Title: SDHA (Succinate dehydrogenase [ubiquinone] flavoprotein subunit, mitochondrial) in Sus scrofa

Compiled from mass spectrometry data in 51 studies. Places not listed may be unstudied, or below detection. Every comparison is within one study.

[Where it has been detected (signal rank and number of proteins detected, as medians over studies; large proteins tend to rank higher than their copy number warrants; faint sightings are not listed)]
- right ventricle | #38 of 5000 (1 study)
- right atrium | #54 of 5200 (1 study)
- left ventricle | #55 of 5000 (1 study)
- left atrium | #58 of 5200 (1 study)
- anterior pituitary cells | #71 of 6400 (1 study)
- kidney | #64 of 3300 (1 study)
- heart left ventricle | #80 of 2400 (2 studies, 43 to 120)
- heart | #65 of 1400 (1 study)
- heart | #76 of 1700 (3 studies, 58 to 110)
- glomerulus | #92 of 1400 (1 study)
- caudate nucleus | #190 of 5100 (1 study)
- cerebral cortex | #190 of 4600 (1 study)
- granulosa cells | #180 of 3700 (2 studies, 100 to 270)
- liver | #120 of 1500 (1 study)
- skeletal muscle (thigh) | #140 of 1700 (1 study)
- proximal colon | #200 of 3500 (1 study)
- sperm | #150 of 1700 (1 study)
- liver | #220 of 3700 (2 studies, 160 to 290)
- skeletal muscle (upper arm) | #150 of 1600 (1 study)
- distal colon | #220 of 3200 (1 study)
- longissimus dorsi muscle | #270 of 5100 (1 study)
- adenohypophysis | #200 of 2600 (1 study)
- skeletal muscle | #170 of 1800 (4 studies, 110 to 300)
- vocal fold | #160 of 1600 (1 study)
- cecum | #240 of 3500 (1 study)
- peripheral blood mononuclear cells | #240 of 2800 (1 study)
- biceps femoris muscle | #160 of 910 (1 study)
- IPEC-J2 cells (Sus scrofa with Salmonella enterica) | #240 of 2100 (1 study)
- triceps brachii muscle | #170 of 950 (1 study)
- artery | #250 of 2100 (1 study)
- pituitary gland | #450 of 6400 (1 study)
- jejunum | #330 of 3500 (1 study)
- duodenum | #350 of 3500 (1 study)
- sperm | #230 of 1500 (2 studies, 71 to 390)
- pancreas | #510 of 6500 (2 studies)
- lung | #440 of 4600 (1 study)
- airway leukocytes | #330 of 2400 (1 study)
- IPEC-J2 cells | #310 of 2000 (1 study)
- monocyte-derived macrophages | #90 of 170 (1 study)
- bladder urothelium | #150 of 490 (1 study)
- endometrium | #500 of 5100 (1 study)
- monocyte-derived macrophages (Sus scrofa with Suid alphaherpesvirus 1) | #100 of 200 (1 study)
- stomach pylorus | #400 of 3000 (1 study)
- pancreatic ductal organoids | #660 of 8300 (1 study)
- lung lower lobe | #420 of 3200 (1 study)
- lung upper lobe | #420 of 2900 (1 study)
- ileum | #450 of 3300 (1 study)
- retina | #210 of 630 (2 studies, 200 to 220)
- lung | #550 of 4200 (2 studies, 320 to 780)
- jejunum | #330 of 1300 (1 study)
- monocyte-derived macrophages (Sus scrofa with African swine fever virus) | #200 of 420 (2 studies, 120 to 270)
- muscle satellite cells | #520 of 2700 (1 study)
- breast | #490 of 2200 (1 study)
- stomach fundus | #520 of 2400 (1 study)
- WSL-R cells | #220 of 390 (1 study)
- small intestine submucosa | #500 of 1300 (1 study)
- WSL cells | #800 of 3300 (2 studies, 540 to 1000)
- jejunum (Sus scrofa domesticus with Porcine epidemic diarrhea virus) | #500 of 1300 (1 study)
- fermented sausage (Sus scrofa with Lactococcus lactis) | #630 of 1900 (1 study)
- skeletal muscle | #420 of 780 (1 study)
- oocytes | #920 of 1700 (1 study)

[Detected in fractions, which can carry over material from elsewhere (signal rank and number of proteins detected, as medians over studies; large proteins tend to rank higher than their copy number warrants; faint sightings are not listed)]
- liver, microsomes | #130 of 1000 (2 studies, 47 to 210)
- gastric parietal cells, stimulation-associated vesicles | #260 of 2400 (1 study)
- liver, microsomes | #260 of 1600 (1 study)
- artery, decellularized extracellular matrix | #340 of 2400 (1 study)
- gastric parietal cells, tubulovesicles | #410 of 2400 (1 study)

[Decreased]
- jejunum of 7-day-old piglets; PEDV infection vs uninfected control: 1.7x (n=7)
- liver microsomes of Göttingen minipigs; postnatal day 1 vs adult: 1.5x (n=4)
- longissimus dorsi muscle of small-body Lijiang pigs; 6 months vs 0 months old, small-body Lijiang pigs: 1.7x (n=3)
- skeletal muscle of domestic pigs; DMD exon 52 deletion vs wild type, younger than 1 week: 1.8x (n=4)
- skeletal muscle (tibialis cranialis) of 3.5-month-old pigs; Duchenne muscular dystrophy model (DMD exon 52 deletion) vs wild type: 2.4x (n=3)